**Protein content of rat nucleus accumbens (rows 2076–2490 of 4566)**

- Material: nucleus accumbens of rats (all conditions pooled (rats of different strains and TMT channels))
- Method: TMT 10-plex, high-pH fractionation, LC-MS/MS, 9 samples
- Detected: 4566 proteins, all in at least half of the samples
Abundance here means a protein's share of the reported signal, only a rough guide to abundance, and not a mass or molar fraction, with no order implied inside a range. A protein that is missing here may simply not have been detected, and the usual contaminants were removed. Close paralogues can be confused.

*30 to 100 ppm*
gene	protein_id	description
A0A0G2K1N9	A0A0G2K1N9	
Abcf3	Q66H39	ATP-binding cassette sub-family F member 3
Acaa1a/Acaa1b	P21775	3-ketoacyl-CoA thiolase A, peroxisomal
Acadsb	P70584	Short/branched chain specific acyl-CoA dehydrogenase, mitochondrial
Acan	P07897	Aggrecan core protein
Acsl3	Q63151	Fatty acid CoA ligase Acsl3
Acss2	G3V9U0	Propionate--CoA ligase
Actr10	Q5M9F7	Actin-related protein 10
Adcyap1r1	P32215	Pituitary adenylate cyclase-activating polypeptide type I receptor
Adrm1	Q9JMB5	Proteasomal ubiquitin receptor ADRM1
Aftph	D3ZQQ1	Aftiphilin
Agap1	A0A0G2K847	Arf-GAP with GTPase, ANK repeat and PH domain-containing protein 1
Agfg1	Q4KLH5	Arf-GAP domain and FG repeat-containing protein 1
Ago2	Q9QZ81	Protein argonaute-2
Aifm3	D3ZF03	Apoptosis-inducing factor 3
Akap2	Q5U301	A-kinase anchor protein 2
Alyref	D3ZXH7	Aly/REF export factor
Amer2	A0A0G2JWK6	APC membrane recruitment protein 2
Ank1	D3Z9Z0	Ankyrin 1
Ankrd28	F1M400	Ankyrin repeat domain 28
Anxa2	Q07936	Annexin A2
Ap1s2	A0A0G2JXX9	AP complex subunit sigma
Ap3m2	P53678	AP-3 complex subunit mu-2
Apex1	P43138	DNA repair nuclease/redox regulator APEX1
Apip	D3ZUI1	Methylthioribulose-1-phosphate dehydratase
Arfgap2	Q3MID3	ADP-ribosylation factor GTPase-activating protein 2
Arfgap3	Q4KLN7	ADP-ribosylation factor GTPase-activating protein 3
Arglu1	Q5BJT0	Arginine and glutamate-rich protein 1
Arhgap23	F1M2D4	Rho GTPase activating protein 23
Arhgap39	F1LR18	Rho GTPase-activating protein 39
Arl15	F1M6C4	ADP-ribosylation factor-like protein 15
Arpc3	B2GV73	Actin-related protein 2/3 complex subunit 3
Arpc5	Q4KLF8	Actin-related protein 2/3 complex subunit 5
Arpc5l	A1L108	Actin-related protein 2/3 complex subunit 5-like protein
Aspscr1	A0A0G2JWF4	ASPSCR1 tether for SLC2A4, UBX domain containing
Bcap29	Q5XIU4	B-cell receptor-associated protein
Bckdha	P11960	2-oxoisovalerate dehydrogenase subunit alpha, mitochondrial
Bcs1l	Q5XIM0	
Bles03	Q566Q8	UPF0696 protein C11orf68 homolog
Bsdc1	D4A3M7	BSD domain containing 1
C2cd4c	D3ZLU0	
C4	P08649	Complement C4
Cab39	A0A0G2JZH0	Calcium binding protein 39
Cacna1b	Q02294	Voltage-dependent N-type calcium channel subunit alpha-1B
Cacna1e	Q07652	Voltage-dependent R-type calcium channel subunit alpha-1E
Cadps2	F1LWT1	Calcium dependent secretion activator 2
Calu	O35783	Calumenin
Camk1	Q63450	Calcium/calmodulin-dependent protein kinase type 1
Capns1	Q64537	Calpain small subunit 1
Caprin1	Q5M9G3	Caprin-1
Cbx5	B2RYU7	Cbx5 protein
Ccdc22	P86182	Coiled-coil domain-containing protein 22
Ccdc88a	D3ZYD7	Coiled coil domain containing 88A
Cd151	Q9QZA6	CD151 antigen
Cd47	P97829	Leukocyte surface antigen CD47
Cdc42bpa	O54874	Serine/threonine-protein kinase MRCK alpha
Cdk5	Q03114	Cyclin-dependent kinase 5
Cds2	Q91XU8	Phosphatidate cytidylyltransferase 2
Cenpv	D4A9A3	Centromere protein V
Cfap418	Q6AY71	Cilia- and flagella-associated protein 418
Cfh	F1M983	
Chid1	A0JPQ9	Chitinase domain-containing protein 1
Chmp1a	D4AE79	Charged multivesicular body protein 1A
Chmp1b2	G3V6A6	Charged multivesicular body protein 1B2
Chmp2a	B2RZB5	
Chp1	P61023	Calcineurin B homologous protein 1
Chtop	Q498T2	Chromatin target of PRMT1 protein
Ciapin1	Q5XID1	Anamorsin
Cisd2	D4AAE9	CDGSH iron sulfur domain 2
Clic1	Q6MG61	Chloride intracellular channel protein 1
Clic4	Q9Z0W7	Chloride intracellular channel protein 4
Clpb	Q9WTT2	Mitochondrial disaggregase
Clpx	Q5U2U0	ATP-dependent clpX-like chaperone, mitochondrial
Cmc4	A0A0G2K2W2	C-X9-C motif containing 4
Cnpy3	G3V828	Protein canopy homolog 3
Cntfr	Q08406	Ciliary neurotrophic factor receptor subunit alpha
Cntnap5a/Cntnap5d	Q0V8T6	Contactin-associated protein like 5-1
Coa3	D3Z9I1	Cytochrome c oxidase assembly factor 3
Col4a2	F1M6Q3	Collagen type IV alpha 2 chain
Comt	P22734	Catechol O-methyltransferase
Copg1	Q4AEF8	Coatomer subunit gamma-1
Cops7a	G3V8Z9	COP9 signalosome subunit 7A
Cox17	Q76MV3	Cytochrome c oxidase copper chaperone
Cplx1	P63041	Complexin-1
Crtac1	F1LQP7	Cartilage acidic protein 1
Cryz	Q6AYT0	Quinone oxidoreductase
Csk	P32577	Tyrosine-protein kinase CSK
Ctss	Q02765	Cathepsin S
Cul4a	B2RYJ3	Cullin-4A
Cyb5r1	Q5EB81	NADH-cytochrome b5 reductase 1
Dcps	Q8K4F7	m7GpppX diphosphatase
Dctn6	D4ADD8	
Dcun1d1	D3ZRV0	DCN1-like protein
Ddc	P14173	Aromatic-L-amino-acid decarboxylase
Ddi2	Q4V8J5	DNA-damage inducible protein 2
Denr	D3ZU54	Density-regulated protein
Diras1	D4A304	DIRAS family GTPase 1
Dis3l2	D3ZIL9	DIS3-like exonuclease 2
Dnajb4	Q5XIP0	DnaJ heat shock protein family (Hsp40) member B4
Dock9	F1LSM8	Dedicator of cytokinesis 9
Dpp7	Q9EPB1	Dipeptidyl peptidase 2
Dynll1	P63170	Dynein light chain 1, cytoplasmic
Edc4	Q3ZAV8	Enhancer of mRNA-decapping protein 4
Ehbp1	F1LVX2	EH domain binding protein 1
Eif2s2	Q6P685	
Eif3e	Q641X8	Eukaryotic translation initiation factor 3 subunit E
Eif3f	D4AC36	Eukaryotic translation initiation factor 3 subunit F
Eif3h	Q6P9U8	Eukaryotic translation initiation factor 3 subunit H
Eif3j	A0JPM9	Eukaryotic translation initiation factor 3 subunit J
Eif3k	A0A0G2JU77	Eukaryotic translation initiation factor 3 subunit K
Eif3m	D3ZAZ0	Eukaryotic translation initiation factor 3 subunit M
Eif4a1	Q6P3V8	RNA helicase
Elp4	F1M086	Elongator complex protein 4
Eml2	Q6P6T4	Echinoderm microtubule-associated protein-like 2
Ergic1	F1LU48	Endoplasmic reticulum-Golgi intermediate compartment protein
Esyt1	A0A0G2JXJ7	Extended synaptotagmin-1
Etf1	Q5U2Q7	Eukaryotic peptide chain release factor subunit 1
Ethe1	B0BNJ4	
Exoc1	A0A0G2K2V5	Exocyst complex component 1
Exoc6	O54923	Exocyst complex component 6
Exoc6b	A0A0G2JYR1	Exocyst complex component
Fabp7	P55051	Fatty acid-binding protein, brain
Faf2	Q5BK32	FAS-associated factor 2
Fam107a	M0R3K6	Actin-associated protein FAM107A
Fam171a2	D3ZT47	Family with sequence similarity 171, member A2
Fbl	P22509	rRNA 2'-O-methyltransferase fibrillarin
Fbxl16	Q5MJ12	F-box/LRR-repeat protein 16
Fbxl20	Q9QZH7	F-box/LRR-repeat protein 20
Fhl1	Q9WUH4	Four and a half LIM domains protein 1
Flii	Q5RKI5	Protein flightless-1 homolog
Fnbp1l	Q2HWF0	Formin-binding protein 1-like
Fxn	D3ZYW7	Frataxin, mitochondrial
Fxr1	Q5XI81	RNA-binding protein FXR1
Fxr2	B1H2A6	Fxr2 protein
G3bp2	Q6AY21	Ras GTPase-activating protein-binding protein 2
Gbe1	A0A0G2JTB2	1,4-alpha-glucan branching enzyme
Gcc2	D3ZZL9	GRIP and coiled-coil domain-containing protein 2
Gcsh	Q5I0P2	Glycine cleavage system H protein, mitochondrial
Gde1	Q9JL55	Glycerophosphodiester phosphodiesterase 1
Gdpd1	Q0VGK4	Lysophospholipase D GDPD1
Gfer	Q63042	FAD-linked sulfhydryl oxidase ALR
Gfm2	Q5BJP6	Ribosome-releasing factor 2, mitochondrial
Gm2a	Q6IN37	GM2 ganglioside activator
Gna11	Q9JID2	Guanine nucleotide-binding protein subunit alpha-11
Gnl3	Q811S9	Guanine nucleotide-binding protein-like 3
Golga7b	F1M362	Golgin A7 family, member B
Golgb1	G3V6A8	Golgin B1
Gprin3	D3ZF21	
Gps1	P97834	COP9 signalosome complex subunit 1
Grm1	P23385	Metabotropic glutamate receptor 1
Grm7	P35400	Metabotropic glutamate receptor 7
Grpel1	P97576	GrpE protein homolog 1, mitochondrial
Gsr	P70619	Glutathione reductase
Gstk1	P24473	Glutathione S-transferase kappa 1
Gstz1	P57113	Maleylacetoacetate isomerase
Hapln4	D3Z9H2	Hyaluronan and proteoglycan link protein 4
Hbs1l	Q6AXM7	HBS1-like protein
Hdgf	Q8VHK7	Hepatoma-derived growth factor
Herc1	A0A0G2JTT6	HECT and RLD domain containing E3 ubiquitin protein ligase family member 1
Herc4	Q5PQN1	Probable E3 ubiquitin-protein ligase HERC4
Hexb	Q6AXR4	Beta-hexosaminidase subunit beta
Hip1	G3V8Y8	Huntingtin interacting protein 1
Hnrnph3	D4ABK7	Heterogeneous nuclear ribonucleoprotein H3
Hpcal1	P62749	Hippocalcin-like protein 1
Hscb	D3ZME7	Iron-sulfur cluster co-chaperone protein HscB
Hsd17b10	O70351	3-hydroxyacyl-CoA dehydrogenase type-2
Hycc2	Q4V7D4	Family with sequence similarity 126, member B
Iba57	D4ADG2	Iron-sulfur cluster assembly factor IBA57, mitochondrial
Ica1	Q63054	Islet cell autoantigen 1
Igsf1	Q925N6	Immunoglobulin superfamily member 1
Ilk	Q99J82	Scaffold protein ILK
Impdh2	E9PU28	Inosine-5'-monophosphate dehydrogenase 2
Inpp1	Q5RJK6	
Ipo4	D4A2D7	Importin 4
Iqsec2	A0A0G2JZX5	IQ motif and Sec7 domain ArfGEF 2
Isca1	Q80W96	Iron-sulfur cluster assembly 1 homolog, mitochondrial
Isoc1	Q6I7R3	Isochorismatase domain-containing protein 1
Itgav	F1LZX9	Integrin subunit alpha V
Itgb1	P49134	Integrin beta-1
Itm2c	Q5PQL7	Integral membrane protein 2C
Itsn2	M0R7A6	Intersectin 2
Katnb1	A0A0G2JX20	Katanin p80 WD40 repeat-containing subunit B1
Kazn	Q5FWS6	Kazrin
Kcnd2	Q63881	A-type voltage-gated potassium channel KCND2
Kcnj10	P49655	ATP-sensitive inward rectifier potassium channel 10
Kif13b	Q70AM4	Kinesin 13B
Kif3a	F1LQZ3	Kinesin-like protein
Kirrel3	A0A0G2K5L4	Kirre like nephrin family adhesion molecule 3
Lamp1	P14562	Lysosome-associated membrane glycoprotein 1
Larp7	Q5XI01	La-related protein 7
Lgalsl	B4F7A3	Galectin
Lman1	A0A0G2JXC1	Lectin, mannose-binding, 1
Lman2	B0BNG3	Lman2 protein
Lsm14a	A0A0G2JUK2	LSM14A mRNA processing body assembly factor
Lsm4	D4A2C6	
Lyrm4	D3ZYM7	LYR motif containing 4
Lzts1	Q8CFC9	Leucine zipper putative tumor suppressor 1
Magi2	O88382	Membrane-associated guanylate kinase, WW and PDZ domain-containing protein 2
Map9	D3ZAG3	Microtubule-associated protein 9
Marcksl1	Q9EPH2	MARCKS-related protein
Mat2b	Q5U2R0	Methionine adenosyltransferase 2 subunit beta
Matk	P41243	Megakaryocyte-associated tyrosine-protein kinase
Mblac2	D4A249	Acyl-coenzyme A thioesterase MBLAC2
Mcee	D4A197	Methylmalonyl CoA epimerase
Mcrip1	B0BN72	Mapk-regulated corepressor-interacting protein 1
Mctp1	D4ABL6	Multiple C2 and transmembrane domain-containing protein 1
Mdga2	P60756	MAM domain-containing glycosylphosphatidylinositol anchor protein 2
Me2	D3ZJH9	Malic enzyme
Mia3	A0A0G2JVM2	MIA SH3 domain ER export factor 3
Mical3	D3ZGN7	F-actin monooxygenase
Mios	D3Z9C0	Meiosis regulator for oocyte development
Mlst8	Q9Z2K5	Target of rapamycin complex subunit LST8
Mras	P97538	Ras-related protein M-Ras
Mri1	Q5HZE4	Methylthioribose-1-phosphate isomerase
Mrps15	Q5XI37	Small ribosomal subunit protein uS15m
Mrps27	D4A3E8	Small ribosomal subunit protein mS27
Msra	Q923M1	Mitochondrial peptide methionine sulfoxide reductase
Mta2	B2GV01	Metastasis-associated gene family, member 2
Mtdh	Q9Z1W6	Protein LYRIC
Mtmr6	A0A0G2JXT6	Phosphatidylinositol-3,5-bisphosphate 3-phosphatase MTMR6
Mtmr7	A0A0G2K1P1	Myotubularin related protein 7
Mxra7	M0RA39	Matrix remodeling associated 7
Myadm	Q6VBQ5	Myeloid-associated differentiation marker
Mycbp2	D4A2D3	
Myo1b	Q05096	Unconventional myosin-Ib
Nae1	Q9Z1A5	NEDD8-activating enzyme E1 regulatory subunit
Nap1l4	Q5U2Z3	Nucleosome assembly protein 1-like 4
Napepld	Q769K2	N-acyl-phosphatidylethanolamine-hydrolyzing phospholipase D
Nat8l	D3ZVU9	N-acetylaspartate synthetase
Ndufaf2	A0A0G2JZF6	NADH:ubiquinone oxidoreductase complex assembly factor 2
Ndufaf7	Q5XI79	Protein arginine methyltransferase NDUFAF7, mitochondrial
Neo1	P97603	Neogenin
Nfs1	Q99P39	Cysteine desulfurase
Nfu1	D3ZA85	NFU1 iron-sulfur cluster scaffold homolog, mitochondrial
Nid1	F1LM84	Nidogen 1
Nlrx1	Q5FVQ8	NLR family member X1
Nomo1	D3ZSA9	Nodal modulator 1
Nop58	Q9QZ86	Nucleolar protein 58
Nova1	Q80WA4	RNA-binding protein Nova-1
Nt5c2	D3ZMY7	Cytosolic purine 5'-nucleotidase
Nt5c3b	Q6AYP7	7-methylguanosine phosphate-specific 5'-nucleotidase
Nudcd2	Q5M823	NudC domain-containing protein 2
Ogfr	Q9QXY4	Opioid growth factor receptor
Oplah	P97608	5-oxoprolinase
Pacs2	D3ZJG4	Phosphofurin acidic cluster sorting protein 2
Paip1	A0A0G2JVP5	Polyadenylate-binding protein-interacting protein 1
Pam16	D3ZZV1	Presequence translocase associated motor 16
Pars2	Q5M7W7	Probable proline--tRNA ligase, mitochondrial
Pcsk2	P28841	Neuroendocrine convertase 2
Pcyox1	Q99ML5	Prenylcysteine oxidase 1
Pde1a	A0A0G2JZX9	Phosphodiesterase
Pde8b	Q76KC5	Phosphodiesterase
Pdp1	O88483	[Pyruvate dehydrogenase [acetyl-transferring]]-phosphatase 1, mitochondrial
Pdpk1	O55173	3-phosphoinositide-dependent protein kinase 1
Pdzd8	D3ZXY2	PDZ domain-containing protein 8
Pef1	Q641Z8	Peflin
Pex5l	Q925N3	PEX5-related protein
Pgam5	Q562B5	Serine/threonine-protein phosphatase PGAM5, mitochondrial
Phaf1	O08654	Phagosome assembly factor 1
Phkb	A0A0G2K9C8	Phosphorylase b kinase regulatory subunit
Pianp	Q5U2P6	PILR alpha-associated neural protein
Pitpnb	P53812	Phosphatidylinositol transfer protein beta isoform
Plekha5	E9PTG5	Pleckstrin homology domain containing A5
Plxna2	D3ZWP6	Plexin-A2
Plxnb1	D3ZDX5	Plexin-B1
Pmm1	Q5RK25	Phosphomannomutase
Poglut1	G3V9D0	Protein O-glucosyltransferase 1
Ppp6r2	F1M6T6	Protein phosphatase 6, regulatory subunit 2
Prdx3	Q9Z0V6	Thioredoxin-dependent peroxide reductase, mitochondrial
Prdx4	Q9Z0V5	Peroxiredoxin-4
Prkaca	P27791	cAMP-dependent protein kinase catalytic subunit alpha
Prpf31	D3ZI68	U4/U6 small nuclear ribonucleoprotein Prp31
Prph	P21807	Peripherin
Prrt2	D3ZFB6	Proline-rich transmembrane protein 2
Psd2	D4ACB6	Pleckstrin and Sec7 domain containing 2
Psmb3	P40112	Proteasome subunit beta type-3
Psmd9	Q9WTV5	26S proteasome non-ATPase regulatory subunit 9
Psme2	Q63798	Proteasome activator complex subunit 2
Pten	O54857	Phosphatidylinositol 3,4,5-trisphosphate 3-phosphatase and dual-specificity protein phosphatase PTEN
Ptk2	O35346	Focal adhesion kinase 1
Ptpmt1	P0C089	Phosphatidylglycerophosphatase and protein-tyrosine phosphatase 1
Pygl	P09811	Glycogen phosphorylase, liver form
Q5U2Q3	Q5U2Q3	Ester hydrolase C11orf54 homolog
Qars1	Q66H61	Glutamine--tRNA ligase
Rab11fip2	D3ZD48	Rab11 family-interacting protein 2
Rab33a	D3ZCU8	small monomeric GTPase
Rab6b	A0A0G2JT78	Ras-related protein Rab-6B
Rabgef1	G3V631	
Rae1	Q3SWS8	mRNA export factor
Ralgapa1	O55007	Ral GTPase-activating protein subunit alpha-1
Ranbp9	F1LVV3	RAN binding protein 9
Rasal2	A0A0G2JTA7	RAS protein activator like 2
Rbbp4	D4A250	RB binding protein 4, chromatin remodeling factor like 1
Rbbp9	O88350	Serine hydrolase RBBP9
Rbm39	Q5BJP4	RNA-binding protein 39
Rbsn	D3ZL11	Rabenosyn, RAB effector
Rcc2	F1LVV4	Protein RCC2
Rexo2	Q5U1X1	Oligoribonuclease, mitochondrial
Rimbp2	Q9JIR1	RIMS-binding protein 2
Rnf123	D3ZXK7	E3 ubiquitin-protein ligase RNF123
Rnf31	E9PU29	RBR-type E3 ubiquitin transferase
Rpl22	P47198	Large ribosomal subunit protein eL22
Rpl34	P11250	Large ribosomal subunit protein eL34
Rpl8	P62919	Large ribosomal subunit protein uL2
Rps6ka4	D3ZSB7	Ribosomal protein S6 kinase
Rtraf	F7EMB2	RNA transcription, translation and transport factor protein
Rundc3a	F1LRZ9	RUN domain-containing protein 3A
Rwdd1	Q99ND9	RWD domain-containing protein 1
Sar1a	Q6AY18	small monomeric GTPase
Scfd1	Q62991	Sec1 family domain-containing protein 1
Scn1b	Q00954	Sodium channel regulatory subunit beta-1
Scp2	P11915	Sterol carrier protein 2
Sdk2	A0A0G2K999	Sidekick cell adhesion molecule 2
Sec13	Q5XFW8	Protein SEC13 homolog
Sec23ip	G3V8Q8	SEC23-interacting protein
Sec63	D4A2Z6	Translocation protein SEC63 homolog
Selenbp1	Q8VIF7	Methanethiol oxidase
Serpinc1	Q5M7T5	Antithrombin-III
Sestd1	B5DFL9	SEC14 domain and spectrin repeat-containing protein 1
Set	Q63945	Protein SET
Sfxn1	Q63965	Sideroflexin-1
Slc14a1	P97689	Urea transporter 1
Slc22a23	Q9QZG1	Solute carrier family 22 member 23
Slc7a14	D3ZSU3	Solute carrier family 7, member 14
Slc9a1	P26431	Sodium/hydrogen exchanger 1
Smap1	M0RC57	Small ArfGAP 1
Smarce1	Q56A18	SWI/SNF-related matrix-associated actin-dependent regulator of chromatin subfamily E member 1
Sms	Q3MIE9	Spermine synthase
Snap29	Q9Z2P6	Synaptosomal-associated protein 29
Sncb	Q63754	Beta-synuclein
Snph	B5DF41	Syntaphilin
Snrnp40	D4A944	U5 small nuclear ribonucleoprotein 40 kDa protein
Snrpa	Q5U214	U1 small nuclear ribonucleoprotein A
Sorcs3	D4A2I9	VPS10 domain-containing receptor SorCS3
Spg7	Q7TT47	Mitochondrial inner membrane m-AAA protease component paraplegin
Spock2	A0A0G2K946	SPARC/osteonectin, cwcv and kazal like domains proteoglycan 2
Spr	P18297	Sepiapterin reductase
Spryd4	Q4FZT8	SPRY domain-containing protein 4
Sqor	B0BMT9	Sulfide:quinone oxidoreductase, mitochondrial
Srp54	Q6AYB5	Signal recognition particle subunit SRP54
Srpk2	B1WBT4	non-specific serine/threonine protein kinase
Srrm1	B2RYB3	Serine/arginine repetitive matrix protein 1
Srsf6	G3V6S8	Serine/arginine-rich splicing factor 6
Stat5b/Stat5a	P52632	Signal transducer and activator of transcription 5B
Stk11	D4AE59	Serine/threonine-protein kinase STK11
Stmn3	Q9JHU6	Stathmin-3
Ston2	D4AB66	Stonin-2
Stxbp3	Q99PV2	Syntaxin binding protein 3
Sugp2	D3ZJH2	SURP and G patch domain containing 2
Sumo3	Q5XIF4	Small ubiquitin-related modifier 3
Suox	Q07116	Sulfite oxidase, mitochondrial
Surf1	Q9QXU2	Surfeit locus protein 1
Susd2	A0A0G2K0Q8	Sushi domain containing 2
Swap70	D3ZRE7	Switching B-cell complex subunit SWAP70
Syap1	F7F350	Synapse-associated protein 1
Tacc1	D4A927	Transforming, acidic coiled-coil containing protein 1
Tars3	Q5XI17	threonine--tRNA ligase
Tbc1d24	D4A3Z3	TBC1 domain family member 24
Tbcc	B2GUZ7	Tubulin folding cofactor C
Tcea1	Q4KLL0	Transcription elongation factor A protein 1
Tecpr1	Q3ZBA0	Tectonin beta-propeller repeat-containing protein 1
Tfrc	Q99376	Transferrin receptor protein 1
Thnsl1	E9PTK4	Threonine synthase-like 1
Thrap3	Q5M7V8	Thyroid hormone receptor-associated protein 3
Thtpa	Q8CGV7	Thiamine-triphosphatase
Tial1	Q5BJN3	Nucleolysin TIAR
Timm10b	Q9R1B1	Mitochondrial import inner membrane translocase subunit Tim10 B
Timm13	P62076	Mitochondrial import inner membrane translocase subunit Tim13
Timm50	D3ZJX5	Mitochondrial import inner membrane translocase subunit TIM50
Tk2	D3ZGQ2	Thymidine kinase 2, mitochondrial
Tm9sf2	Q66HG5	Transmembrane 9 superfamily member 2
Tmem143	A0A0G2K513	Transmembrane protein 143
Tmem263	B2RZ08	RGD1563325 protein
Tmx2	Q5XIK2	Thioredoxin-related transmembrane protein 2
Tmx3	M0R402	Protein disulfide-isomerase TMX3
Tnc	A0A0G2K1L0	Tenascin
Tollip	A2RUW1	Toll-interacting protein
Tprg1l	A8WCF8	Tumor protein p63-regulated gene 1-like protein
Trappc11	D3ZHI8	Trafficking protein particle complex subunit 11
Trappc12	D3ZE49	Trafficking protein particle complex subunit 12
Trappc2l	B2RYU6	Trafficking protein particle complex subunit 2-like protein
Trappc5	B0BNE3	Trafficking protein particle complex subunit 5
Trim3	O70277	Tripartite motif-containing protein 3
Trim46	A0A0G2JXN2	Tripartite motif-containing protein 46
Trmt10c	Q5U2R4	tRNA methyltransferase 10 homolog C
Trpv2	Q9WUD2	Transient receptor potential cation channel subfamily V member 2
Tsn	Q71SY3	Translin
Ttc7b	A0A0G2JXJ6	Tetratricopeptide repeat domain 7B
Tubgcp3	A0A0G2JUU7	Tubulin gamma complex component 3
Txndc9	Q8K581	Thioredoxin domain-containing protein 9
Ube3a	A0A0G2JTH7	HECT-type E3 ubiquitin transferase
Ubfd1	Q3MIF1	Ubiquitin domain-containing protein UBFD1
Ubxn1	Q499N6	UBX domain-containing protein 1
Ubxn6	M0RAE4	UBX domain-containing protein 6
Ufc1	Q6BBI8	Ubiquitin-fold modifier-conjugating enzyme 1
Upf2	D3ZT03	UPF2, regulator of nonsense mediated mRNA decay
Upp1	Q499V1	Uridine phosphorylase
Uqcrh	Q5M9I5	Cytochrome b-c1 complex subunit 6, mitochondrial
Usp10	Q3KR59	Ubiquitin carboxyl-terminal hydrolase 10
Usp11	Q5D006	Ubiquitin carboxyl-terminal hydrolase 11
Usp24	F1LSM0	Ubiquitin carboxyl-terminal hydrolase
Usp46	F1M625	Ubiquitin carboxyl-terminal hydrolase 46
Vps11	D3ZTB4	Vacuolar protein sorting-associated protein 11 homolog
Vps35l	Q5XI83	VPS35 endosomal protein-sorting factor-like
Vps36	P0C0A2	Vacuolar protein-sorting-associated protein 36
Vps50	F1LSG8	Syndetin
Vta1	A0A096MKH2	Vesicle trafficking 1
Wbp2	Q8R478	WW domain-binding protein 2
Wdr11	D3Z9L5	WD repeat domain 11
Wdr77	Q4QR85	Methylosome protein WDR77
Wnk2	D3ZMJ7	non-specific serine/threonine protein kinase
Xpo5	D3ZQE8	Exportin-5
Xpr1	G3V602	Solute carrier family 53 member 1
Znrd2	D3ZG88	Zinc ribbon domain containing 2
Zranb2	O35986	Zinc finger Ran-binding domain-containing protein 2